PDZ domain-containing protein (JEQ12_011133) in Ovis aries

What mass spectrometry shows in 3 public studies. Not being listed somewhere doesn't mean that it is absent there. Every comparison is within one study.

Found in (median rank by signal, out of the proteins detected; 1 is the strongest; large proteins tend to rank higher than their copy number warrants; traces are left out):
lymphatic muscle cells; rank 5 of 770 (1 study)
liver; rank 290 of 4800 (1 study)

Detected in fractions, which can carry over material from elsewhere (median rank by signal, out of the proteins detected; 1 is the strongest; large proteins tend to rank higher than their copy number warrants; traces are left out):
amniotic epithelial cells, microvesicle-depleted culture medium; rank 140 of 2100 (1 study)
amniotic epithelial cells, culture medium; rank 200 of 2400 (1 study)